== Pumilio homolog 4 (APUM4), Arabidopsis thaliana [Q9SS47] ==

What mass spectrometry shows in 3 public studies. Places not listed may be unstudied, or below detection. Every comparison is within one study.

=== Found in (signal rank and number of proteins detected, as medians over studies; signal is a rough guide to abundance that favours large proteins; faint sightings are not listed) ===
- embryo: #190 of 1900 (1 study)
- seedling: #3500 of 5800 (1 study)
- whole plant: #7200 of 10000 (1 study)